# Metabolites in supragingival dental plaque from caries-free adults (LC-MS, negative ion mode)

Plaque from tooth surfaces above the gumline was scraped from adults without active caries, before any study toothpaste use. Negative ion mode favours acidic molecules such as organic acids, sugar phosphates and nucleobases. Plaque combines products of its bacterial community with molecules from saliva and gingival fluid.

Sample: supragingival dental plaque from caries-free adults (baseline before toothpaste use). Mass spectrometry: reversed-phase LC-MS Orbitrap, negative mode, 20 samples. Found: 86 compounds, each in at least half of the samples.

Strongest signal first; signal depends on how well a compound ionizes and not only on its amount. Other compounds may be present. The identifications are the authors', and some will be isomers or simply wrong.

rank	name	detected_in
1	Glutamic acid	20/20
2	Succinic acid	20/20
3	Malic acid	20/20
4	Glycerol 2-phosphate or Glycerol 3-phosphate	20/20
5	Glyceric acid	20/20
6	Mannitol	20/20
7	Lactic acid	20/20
8	N-Acetylneuraminic acid	20/20
9	2-Phosphoglyceric acid	20/20
10	Nicotinic acid	20/20
11	Hypoxanthine	20/20
12	Aspartic acid	20/20
13	Ribose 5-phosphate or Ribulose 5-phosphate	20/20
14	Citrulline	20/20
15	Adenine	20/20
16	Uracil	20/20
17	Glycolic acid	20/20
18	Taurine	20/20
19	Dihydroxyacetone phosphate	20/20
20	Xanthine	20/20
21	Gluconic acid or Gulonolactone	20/20
22	Uric acid	20/20
23	N-Acetylglutamic acid	20/20
24	Glutamine	20/20
25	N-alpha-Acetyllysine	20/20
26	Uridine	20/20
27	Glucose or Fructose	20/20
28	N-Formylglycine	20/20
29	Citramalic acid	20/20
30	N-Acetylaspartic acid	20/20
31	Citric acid	20/20
32	Guanine	20/20
33	Disaccharide	20/20
34	Tartaric acid	20/20
35	Glucuronic acid or Glucuronolactone or Galacturonic acid	20/20
36	2-Oxoglutaric acid	20/20
37	Fumaric acid	20/20
38	N-Methylglutamic acid	20/20
39	Malonic acid	20/20
40	Creatine	20/20
41	Guanosine	20/20
42	Tryptophan	20/20
43	LL-2,6-Diaminopimelic acid	20/20
44	Glyoxylic acid	20/20
45	Ethylmalonic acid	20/20
46	Quinic acid	20/20
47	N-Acetylglycine	20/20
48	Threonine or Homoserine	20/20
49	Urocanic acid	20/20
50	Isocitric acid	20/20
51	Sulfoacetaldehyde	20/20
52	Tyrosine	20/20
53	Sarcosine or beta-Alanine	20/20
54	Serine	20/20
55	Valine	20/20
56	Glutaric acid	20/20
57	Allantoin	20/20
58	N-Acetylalanine	20/20
59	Cytidine	20/20
60	N-Acetylhexosamine	20/20
61	CMP	20/20
62	Carnitine	20/20
63	Pentitol	20/20
64	Methionine	20/20
65	Shikimic acid	20/20
66	Thymine	20/20
67	Anthranilic acid	20/20
68	Deoxyuridine	20/20
69	Caffeic acid	20/20
70	LPE 18:1	20/20
71	NMN	16/20
72	N-Acetylleucine	20/20
73	Pantetheine	20/20
74	LPE 20:4	20/20
75	Stachyose	20/20
76	Isoleucine	20/20
77	LPE 16:0	20/20
78	ADP	20/20
79	Cyclic ADP-ribose	20/20
80	Pyridoxal	20/20
81	p-Cresol sulfate	20/20
82	LPC 18:1	20/20
83	Arachidonic acid	18/20
84	Hippuric acid	20/20
85	LPE 18:0	16/20
86	Linoleic acid	20/20

Glutamate leads the list, followed by succinate, malate, glycerol phosphate and glyceric acid; lactate, the main acid that drives enamel demineralisation, is also high. Glycolytic intermediates such as 2-phosphoglycerate and dihydroxyacetone phosphate reflect active bacterial sugar metabolism, and diaminopimelic acid is a component of bacterial cell walls. Sialic acid likely derives from salivary glycoproteins that bacteria degrade.